Title: Protein content of human blood plasma from a steatotic liver disease cohort

Blood plasma was collected from adults enrolled in a study of metabolic dysfunction-associated steatotic liver disease (MASLD), with the aim of finding circulating markers of the disease. Plasma was digested and analysed by data-independent acquisition mass spectrometry without a spectral library. Samples from the whole cohort are combined here.

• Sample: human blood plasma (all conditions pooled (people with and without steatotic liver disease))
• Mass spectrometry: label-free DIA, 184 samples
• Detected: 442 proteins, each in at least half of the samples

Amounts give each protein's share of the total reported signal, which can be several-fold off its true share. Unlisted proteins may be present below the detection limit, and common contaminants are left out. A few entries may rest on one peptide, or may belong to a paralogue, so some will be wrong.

Gene name	Protein name	Share (ppm)
ALB	Albumin	310000
TF	Serotransferrin	64000
HP	Haptoglobin	56000
APOA1	Apolipoprotein A-I	51000
IGHG3	Immunoglobulin heavy constant gamma 3	42000
HPX	Hemopexin	33000
FGB	Fibrinogen beta chain	26000
APOA2	Apolipoprotein A-II	25000
IGHA1	Immunoglobulin heavy constant alpha 1	25000
FGG	Fibrinogen gamma chain	21000
IGHG1	Immunoglobulin heavy constant gamma 1	20000
IGHG2	Immunoglobulin heavy constant gamma 2	19000
FGA	Fibrinogen alpha chain	17000
C3	Complement C3	14000
A2M	Alpha-2-macroglobulin	13000
ORM1	Alpha-1-acid glycoprotein 1	12000
APOC3	Apolipoprotein C-III	11000
KNG1	Kininogen-1	9600
IGHA2	Immunoglobulin heavy constant alpha 2	9500
IGHM	Immunoglobulin heavy constant mu	9200
IGLC2	Immunoglobulin lambda constant 2	9100
AHSG	Alpha-2-HS-glycoprotein	8200
IGLC7	Immunoglobulin lambda constant 7	7700
CFB	Complement factor B	7600
GC	Vitamin D-binding protein	7000
ORM2	Alpha-1-acid glycoprotein 2	6500
SERPINA1	Alpha-1-antitrypsin	5500
C4BPA	C4b-binding protein alpha chain	5300
C4A	Complement C4-A	5100
APOH	Beta-2-glycoprotein 1	4900
CP	Ceruloplasmin	4900
CFH	Complement factor H	4800
APOC1	Apolipoprotein C-I	4700
IGKC	Immunoglobulin kappa constant	4400
VTN	Vitronectin	4000
CLU	Clusterin	3600
APOA4	Apolipoprotein A-IV	3500
APOC2	Apolipoprotein C-II	3500
A1BG	Alpha-1B-glycoprotein	3400
ITIH1	Inter-alpha-trypsin inhibitor heavy chain H1	3400
ITIH2	Inter-alpha-trypsin inhibitor heavy chain H2	3300
APOB	Apolipoprotein B-100	3200
PLG	Plasminogen	2800
AMBP	Protein AMBP	2700
HBB	Hemoglobin subunit beta	2700
F2	Prothrombin	2600
SERPIND1	Heparin cofactor 2	2400
SERPING1	Plasma protease C1 inhibitor	2400
IGHG4	Immunoglobulin heavy constant gamma 4	2300
SERPINC1	Antithrombin-III	2300
C9	Complement component C9	2200
HRG	Histidine-rich glycoprotein	2200
GSN	Gelsolin	1700
HBG1	Hemoglobin subunit gamma-1	1700
SERPINF2	Alpha-2-antiplasmin	1600
ITIH4	Inter-alpha-trypsin inhibitor heavy chain H4	1600
JCHAIN	Immunoglobulin J chain	1600
APOE	Apolipoprotein E	1500
SAA4	Serum amyloid A-4 protein	1400
C1QC	Complement C1q subcomponent subunit C	1300
C5	Complement C5	1300
AFM	Afamin	1200
PON1	Serum paraoxonase/arylesterase 1	1200
RBP4	Retinol-binding protein 4	1100
CD5L	CD5 antigen-like	1100
KLKB1	Plasma kallikrein	1100
HPR	Haptoglobin-related protein	1100
HBA1	Hemoglobin subunit alpha	1000
CFI	Complement factor I	930
CFHR1	Complement factor H-related protein 1	890
SERPINF1	Pigment epithelium-derived factor	870
PON3	Serum paraoxonase/lactonase 3	850
IGLL1	Immunoglobulin lambda-like polypeptide 1	840
FN1	Fibronectin	820
APCS	Serum amyloid P-component	800
C1S	Complement C1s subcomponent	750
C1QA	Complement C1q subcomponent subunit A	750
C1R	Complement C1r subcomponent	700
TTR	Transthyretin	680
C1QB	Complement C1q subcomponent subunit B	640
C8A	Complement component C8 alpha chain	640
C8B	Complement component C8 beta chain	630
C4B	Complement C4-B	620
C6	Complement component C6	600
IGHV3-7	Immunoglobulin heavy variable 3-7	560
LUM	Lumican	530
IGHV3-30-3	Immunoglobulin heavy variable 3-30-3	520
C7	Complement component C7	500
AGT	Angiotensinogen	480
F12	Coagulation factor XII	480
IGLV3-21	Immunoglobulin lambda variable 3-21	480
FCN3	Ficolin-3	470
HABP2	Factor VII-activating protease	470
SERPINA6	Corticosteroid-binding globulin	450
C4BPB	C4b-binding protein beta chain	450
LRG1	Leucine-rich alpha-2-glycoprotein	440
C2	Complement C2	430
IGKV3-15	Immunoglobulin kappa variable 3-15	420
CPN2	Carboxypeptidase N subunit 2	420
APOM	Apolipoprotein M	420
CLEC3B	Tetranectin	400
ITIH3	Inter-alpha-trypsin inhibitor heavy chain H3	400
APOL1	Apolipoprotein L1	380
CFHR2	Complement factor H-related protein 2	370
PGLYRP2	N-acetylmuramoyl-L-alanine amidase	370
FBLN1	Fibulin-1	360
CFHR3	Complement factor H-related protein 3	350
LPA	Apolipoprotein(a)	330
IGFALS	Insulin-like growth factor-binding protein complex acid labile subunit	330
F9	Coagulation factor IX	330
CPB2	Carboxypeptidase B2	310
GPX3	Glutathione peroxidase 3	310
F10	Coagulation factor X	300
IGLV1-47	Immunoglobulin lambda variable 1-47	300
IGHV3-73	Immunoglobulin heavy variable 3-73	290
PROS1	Vitamin K-dependent protein S	290
IGHV5-51	Immunoglobulin heavy variable 5-51	270
IGHV1-69	Immunoglobulin heavy variable 1-69	270
IGKV3D-11/IGKV3-11	Immunoglobulin kappa variable 3D-11	270
IGLV7-43	Immunoglobulin lambda variable 7-43	260
C8G	Complement component C8 gamma chain	240
APOD	Apolipoprotein D	240
IGHV3-74	Immunoglobulin heavy variable 3-74	240
IGKV4-1	Immunoglobulin kappa variable 4-1	240
APOF	Apolipoprotein F	240
CFP	Properdin	220
IGLV3-25	Immunoglobulin lambda variable 3-25	210
GPLD1	Phosphatidylinositol-glycan-specific phospholipase D	210
IGHD	Immunoglobulin heavy constant delta	210
CPN1	Carboxypeptidase N catalytic chain	210
IGFBP3	Insulin-like growth factor-binding protein 3	200
IGHV4-34	Immunoglobulin heavy variable 4-34	200
LTF	Lactotransferrin	200
ROR1	Inactive tyrosine-protein kinase transmembrane receptor ROR1	200
LCAT	Phosphatidylcholine-sterol acyltransferase	200
IGKV3D-20	Immunoglobulin kappa variable 3D-20	190
ATRN	Attractin	190
APOC4	Apolipoprotein C-IV	180
SELENOP	Selenoprotein P	180
ECM1	Extracellular matrix protein 1	180
IGLV4-69	Immunoglobulin lambda variable 4-69	170
PF4	Platelet factor 4	170
FETUB	Fetuin-B	170
PZP	Pregnancy zone protein	160
IGLV1-51	Immunoglobulin lambda variable 1-51	160
PPBP	Platelet basic protein	150
C1RL	Complement C1r subcomponent-like protein	150
F13B	Coagulation factor XIII B chain	150
IGKV3-20	Immunoglobulin kappa variable 3-20	150
IGHV6-1	Immunoglobulin heavy variable 6-1	150
IGHV1-2	Immunoglobulin heavy variable 1-2	140
IGKV2D-29	Immunoglobulin kappa variable 2D-29	130
EFEMP1	EGF-containing fibulin-like extracellular matrix protein 1	130
SERPINA3	Alpha-1-antichymotrypsin	130
F5	Coagulation factor V	130
IGLV3-10	Immunoglobulin lambda variable 3-10	130
IGHV3-64D	Immunoglobulin heavy variable 3-64D	120
CNDP1	Beta-Ala-His dipeptidase	120
ITGAD	Integrin alpha-D	120
SAA1	Serum amyloid A-1 protein	120
IGLV8-61	Immunoglobulin lambda variable 8-61	120
HGFAC	Hepatocyte growth factor activator serine protease	120
MST1	Hepatocyte growth factor-like protein	120
BTD	Biotinidase	120
LGALS3BP	Galectin-3-binding protein	110
LYZ	Lysozyme C	110
IBTK	Inhibitor of Bruton tyrosine kinase	110
IGF2	Insulin-like growth factor 2	110
SAA2	Serum amyloid A-2 protein	110
IGKV1-17	Immunoglobulin kappa variable 1-17	110
IGKV1-5	Immunoglobulin kappa variable 1-5	110
IGHV3-49	Immunoglobulin heavy variable 3-49	110
SERPINA10	Protein Z-dependent protease inhibitor	100
IGLV3-9	Immunoglobulin lambda variable 3-9	97
IGLV3-19	Immunoglobulin lambda variable 3-19	96
IGLV1-40	Immunoglobulin lambda variable 1-40	96
B2M	Beta-2-microglobulin	95
ACTB	Actin, cytoplasmic 1	94
BCHE	Cholinesterase	93
CD14	Monocyte differentiation antigen CD14	92
MASP1	Mannan-binding lectin serine protease 1	91
LBP	Lipopolysaccharide-binding protein	86
IGHV3-30/IGHV3-30-5	Immunoglobulin heavy variable 3-30	84
PRG4	Proteoglycan 4	83
IGKV2-28/IGKV2D-28	Immunoglobulin kappa variable 2-28	82
F11	Coagulation factor XI	80
HBD	Hemoglobin subunit delta	80
IGHV2-70D	Immunoglobulin heavy variable 2-70D	76
IGLV2-11	Immunoglobulin lambda variable 2-11	76
PTGDS	Prostaglandin-H2 D-isomerase	74
IGHV3-64	Immunoglobulin heavy variable 3-64	73
IGKV1D-33/IGKV1-33	Immunoglobulin kappa variable 1D-33	73
IGHV5-10-1	Immunoglobulin heavy variable 5-10-1	72
SELL	L-selectin	69
IGLV2-14	Immunoglobulin lambda variable 2-14	67
PGBD2	PiggyBac transposable element-derived protein 2	65
IGLV2-8	Immunoglobulin lambda variable 2-8	64
TMOD2	Tropomodulin-2	63
PLTP	Phospholipid transfer protein	63
MBL2	Mannose-binding protein C	63
PROC	Vitamin K-dependent protein C	61
CFHR4	Complement factor H-related protein 4	60
PF4V1	Platelet factor 4 variant	60
CRP	C-reactive protein	59
IGHV3-15	Immunoglobulin heavy variable 3-15	57
CDH5	Cadherin-5	53
TGFBI	Transforming growth factor-beta-induced protein ig-h3	53
IGHV3-72	Immunoglobulin heavy variable 3-72	51
IGKV2-30	Immunoglobulin kappa variable 2-30	51
LCP1	Plastin-2	50
CFHR5	Complement factor H-related protein 5	50
PROZ	Vitamin K-dependent protein Z	49
IGKV1-39/IGKV1D-39	Immunoglobulin kappa variable 1-39	49
THBS4	Thrombospondin-4	48
IGHV2-26	Immunoglobulin heavy variable 2-26	47
CFD	Complement factor D	45
CST3	Cystatin-C	44
FCN2	Ficolin-2	44
IGHV4-28	Immunoglobulin heavy variable 4-28	43
IGHV1-18	Immunoglobulin heavy variable 1-18	43
MASP2	Mannan-binding lectin serine protease 2	43
ALDOA	Fructose-bisphosphate aldolase A	42
F13A1	Coagulation factor XIII A chain	42
PCYOX1	Prenylcysteine oxidase 1	42
GP1BA	Platelet glycoprotein Ib alpha chain	40
IGLV6-57	Immunoglobulin lambda variable 6-57	39
IGKV3D-15	Immunoglobulin kappa variable 3D-15	39
CA1	Carbonic anhydrase 1	39
IGHV3-43D	Immunoglobulin heavy variable 3-43D	39
APMAP	Adipocyte plasma membrane-associated protein	39
ACTBL2	Beta-actin-like protein 2	39
TFRC	Transferrin receptor protein 1	38
VASN	Vasorin	38
IGKV1-8	Immunoglobulin kappa variable 1-8	38
FCGR3A	Low affinity immunoglobulin gamma Fc region receptor III-A	38
RNF216	E3 ubiquitin-protein ligase RNF216	38
FCGBP	IgGFc-binding protein	37
TCN1	Transcobalamin-1	36
SHBG	Sex hormone-binding globulin	36
IGHV1-8	Immunoglobulin heavy variable 1-8	35
IGKV2-24	Immunoglobulin kappa variable 2-24	35
IGLV5-39	Immunoglobulin lambda variable 5-39	35
THBS1	Thrombospondin-1	35
SPP2	Secreted phosphoprotein 24	34
IGLV5-45	Immunoglobulin lambda variable 5-45	34
LYVE1	Lymphatic vessel endothelial hyaluronic acid receptor 1	34
F7	Coagulation factor VII	33
QSOX1	Sulfhydryl oxidase 1	32
FGL1	Fibrinogen-like protein 1	31
AZGP1	Zinc-alpha-2-glycoprotein	31
SLC38A6	Solute carrier family 38 member 6	31
ANG	Angiogenin	30
CETP	Cholesteryl ester transfer protein	30
COLEC11	Collectin-11	29
UBB/UBC/RPS27A/…	Polyubiquitin-B	29
PECR	Peroxisomal trans-2-enoyl-CoA reductase	28
PCOLCE	Procollagen C-endopeptidase enhancer 1	28
ADIPOQ	Adiponectin	28
IGHV1-46	Immunoglobulin heavy variable 1-46	27
FRMPD1	FERM and PDZ domain-containing protein 1	27
CRTAC1	Cartilage acidic protein 1	27
CD44	CD44 antigen	27
VWF	von Willebrand factor	27
CCDC186	Coiled-coil domain-containing protein 186	27
CAMP	Cathelicidin antimicrobial peptide	26
PIGR	Polymeric immunoglobulin receptor	26
IGLV3-1	Immunoglobulin lambda variable 3-1	26
IGLV2-18	Immunoglobulin lambda variable 2-18	26
LMTK2	Serine/threonine-protein kinase LMTK2	26
SERPINA7	Thyroxine-binding globulin	24
IGHV4-4	Immunoglobulin heavy variable 4-4	23
IGHV3-13	Immunoglobulin heavy variable 3-13	23
DBH	Dopamine beta-hydroxylase	23
IGHV1-3	Immunoglobulin heavy variable 1-3	22
IGLV3-27	Immunoglobulin lambda variable 3-27	22
PRG2	Bone marrow proteoglycan	21
IGLV2-23	Immunoglobulin lambda variable 2-23	21
VCAM1	Vascular cell adhesion protein 1	20
IGKJ1	Immunoglobulin kappa joining 1	20
PI16	Peptidase inhibitor 16	20
MGP	Matrix Gla protein	19
IGFBP4	Insulin-like growth factor-binding protein 4	19
COMP	Cartilage oligomeric matrix protein	19
MCAM	Cell surface glycoprotein MUC18	18
COLEC10	Collectin-10	18
SPARCL1	SPARC-like protein 1	18
PVR	Poliovirus receptor	18
ICAM1	Intercellular adhesion molecule 1	17
IGHV2-70	Immunoglobulin heavy variable 2-70	17
TNXB	Tenascin-X	16
ACTA2/ACTG2	Actin, aortic smooth muscle	16
IGLV10-54	Immunoglobulin lambda variable 10-54	16
MAN1A1	Mannosyl-oligosaccharide 1,2-alpha-mannosidase IA	16
ALDOB	Fructose-bisphosphate aldolase B	16
IGF1	Insulin-like growth factor 1	16
IGFBP5	Insulin-like growth factor-binding protein 5	16
HSPA5	Endoplasmic reticulum chaperone BiP	16
INHBC	Inhibin beta C chain	15
PRDX2	Peroxiredoxin-2	15
OLFM1	Noelin	15
PRDX1	Peroxiredoxin-1	15
IGFBP6	Insulin-like growth factor-binding protein 6	14
IGLV1-36	Immunoglobulin lambda variable 1-36	14
CTBS	Di-N-acetylchitobiase	14
FBLN5	Fibulin-5	14
GNPTG	N-acetylglucosamine-1-phosphotransferase subunit gamma	14
MENT	Protein MENT	13
CD163	Scavenger receptor cysteine-rich type 1 protein M130	13
ICAM2	Intercellular adhesion molecule 2	13
IGLV9-49	Immunoglobulin lambda variable 9-49	13
CRISP3	Cysteine-rich secretory protein 3	13
IGKV1-16	Immunoglobulin kappa variable 1-16	13
CHL1	Neural cell adhesion molecule L1-like protein	13
IGLV5-37	Immunoglobulin lambda variable 5-37	12
OAF	Out at first protein homolog	12
PRAP1	Proline-rich acidic protein 1	12
ENPP2	Autotaxin	12
IGKV1-27	Immunoglobulin kappa variable 1-27	11
NCAM1	Neural cell adhesion molecule 1	11
CDH1	Cadherin-1	11
IGHV3-43	Immunoglobulin heavy variable 3-43	11
CD93	Complement component C1q receptor	11
ADAMTS13	A disintegrin and metalloproteinase with thrombospondin motifs 13	11
PLXDC2	Plexin domain-containing protein 2	11
MINPP1	Multiple inositol polyphosphate phosphatase 1	11
CDH13	Cadherin-13	10
IGLV3-12	Immunoglobulin lambda variable 3-12	10
LDHB	L-lactate dehydrogenase B chain	10
HYOU1	Hypoxia up-regulated protein 1	10
HSP90B1	Endoplasmin	10
TRIM46	Tripartite motif-containing protein 46	9.8
IGLV4-60	Immunoglobulin lambda variable 4-60	9.7
PTPRJ	Receptor-type tyrosine-protein phosphatase eta	9.5
RARRES2	Retinoic acid receptor responder protein 2	9.5
TPM4	Tropomyosin alpha-4 chain	9.4
ICOSLG	ICOS ligand	9.2
IGKV1D-16	Immunoglobulin kappa variable 1D-16	8.9
MMP2	72 kDa type IV collagenase	8.8
HSPA8	Heat shock cognate 71 kDa protein	8.8
SERPINA4	Kallistatin	8.4
POSTN	Periostin	8.4
SOD3	Extracellular superoxide dismutase [Cu-Zn]	8.3
DSG2	Desmoglein-2	8.3
IL1RAP	Interleukin-1 receptor accessory protein	8.3
PPIA	Peptidyl-prolyl cis-trans isomerase A	8.1
CTSD	Cathepsin D	8.1
IGFBP2	Insulin-like growth factor-binding protein 2	8
ITGB1	Integrin beta-1	7.8
RNASE1	Ribonuclease pancreatic	7.7
MROH1	Maestro heat-like repeat-containing protein family member 1	7.7
NRP1	Neuropilin-1	7.7
PROCR	Endothelial protein C receptor	7.6
CSF1R	Macrophage colony-stimulating factor 1 receptor	7.5
SPARC	SPARC	7.5
COL1A1	Collagen alpha-1(I) chain	7.3
LAMP1	Lysosome-associated membrane glycoprotein 1	7.2
BLVRB	Flavin reductase (NADPH)	7.1
PCSK9	Proprotein convertase subtilisin/kexin type 9	6.9
PTPRG	Receptor-type tyrosine-protein phosphatase gamma	6.8
CCL18	C-C motif chemokine 18	6.7
HEG1	Protein HEG homolog 1	6.6
PFN1	Profilin-1	6.6
LDHA	L-lactate dehydrogenase A chain	6.5
S100A4	Protein S100-A4	6.5
MMRN1	Multimerin-1	6.4
SEMA4B	Semaphorin-4B	6.3
GAPDH	Glyceraldehyde-3-phosphate dehydrogenase	6.3
ABI3BP	Target of Nesh-SH3	6.2
IL6ST	Interleukin-6 receptor subunit beta	6.1
RNASE4	Ribonuclease 4	6.1
CALR	Calreticulin	5.9
GLIPR2	Golgi-associated plant pathogenesis-related protein 1	5.8
CA2	Carbonic anhydrase 2	5.7
SERPINA5	Plasma serine protease inhibitor	5.6
PKM	Pyruvate kinase PKM	5.3
ANGPTL3	Angiopoietin-related protein 3	5.3
FBN1	Fibrillin-1	5.3
DAG1	Dystroglycan 1	5.3
S100A8	Protein S100-A8	5.2
S100A9	Protein S100-A9	5.2
LAMP2	Lysosome-associated membrane glycoprotein 2	4.9
TUBB1	Tubulin beta-1 chain	4.8
RAP1B	Ras-related protein Rap-1b	4.8
COL6A1	Collagen alpha-1(VI) chain	4.6
TLN1	Talin-1	4.5
OIT3	Oncoprotein-induced transcript 3 protein	4.5
COL18A1	Collagen alpha-1(XVIII) chain	4.5
HSPG2	Basement membrane-specific heparan sulfate proteoglycan core protein	4.5
ADGRF5	Adhesion G protein-coupled receptor F5	4.5
TUBB	Tubulin beta chain	4.4
ERFL	ETS domain-containing transcription factor ERF-like	4.3
MYH9	Myosin-9	4.3
FERMT3	Fermitin family homolog 3	4.2
ADAMTSL4	ADAMTS-like protein 4	4.1
FLNA	Filamin-A	4.1
PEBP4	Phosphatidylethanolamine-binding protein 4	4
SSC5D	Soluble scavenger receptor cysteine-rich domain-containing protein SSC5D	4
IGHV2-5	Immunoglobulin heavy variable 2-5	3.9
GRN	Progranulin	3.8
IGHV1-24	Immunoglobulin heavy variable 1-24	3.7
YWHAG	14-3-3 protein gamma	3.7
CPQ	Carboxypeptidase Q	3.5
CKM	Creatine kinase M-type	3.5
CDH2	Cadherin-2	3.5
IGKV6-21	Immunoglobulin kappa variable 6-21	3.5
AREL1	Apoptosis-resistant E3 ubiquitin protein ligase 1	3.4
KIT	Mast/stem cell growth factor receptor Kit	3.3
EZR/MSN/RDX	Ezrin	3.3
APOA5	Apolipoprotein A-V	3.2
IGFBP7	Insulin-like growth factor-binding protein 7	3.1
SRGN	Serglycin	2.9
DPT	Dermatopontin	2.9
SERPINA11	Serpin A11	2.9
ALCAM	CD166 antigen	2.8
PDIA3	Protein disulfide-isomerase A3	2.8
CNTN1	Contactin-1	2.7
H6PD	GDH/6PGL endoplasmic bifunctional protein	2.6
LRP1	Prolow-density lipoprotein receptor-related protein 1	2.6
AMY1A	Alpha-amylase 1	2.6
NR0B1	Nuclear receptor subfamily 0 group B member 1	2.6
COL6A3	Collagen alpha-3(VI) chain	2.6
ADAMTSL2	ADAMTS-like protein 2	2.5
LILRA3	Leukocyte immunoglobulin-like receptor subfamily A member 3	2.5
TGOLN2	Trans-Golgi network integral membrane protein 2	2.2
P4HB	Protein disulfide-isomerase	2.1
FCN1	Ficolin-1	2
MFAP5	Microfibrillar-associated protein 5	2
GOT1	Aspartate aminotransferase, cytoplasmic	2
IGHE	Immunoglobulin heavy constant epsilon	2
RELN	Reelin	1.9
MAN2A1	Alpha-mannosidase 2	1.9
PGK1	Phosphoglycerate kinase 1	1.8
BASP1	Brain acid soluble protein 1	1.8
MADCAM1	Mucosal addressin cell adhesion molecule 1	1.7
FUCA1	Tissue alpha-L-fucosidase	1.6
TBC1D14	TBC1 domain family member 14	1.6
CFL1	Cofilin-1	1.4
CCDC126	Coiled-coil domain-containing protein 126	1.3
NPC2	NPC intracellular cholesterol transporter 2	1
MARCO	Macrophage receptor MARCO	0.81
PGLYRP1	Peptidoglycan recognition protein 1	0.65
OSMR	Oncostatin-M-specific receptor subunit beta	0.62

The list follows the familiar plasma hierarchy, with albumin far ahead of transferrin, haptoglobin, apolipoprotein A-I, immunoglobulins and fibrinogen chains. Because these abundant proteins dominate the signal, only a few hundred proteins are quantified and tissue-leakage proteins sit near the bottom. Hemoglobin beta most likely reflects some red-cell lysis during collection.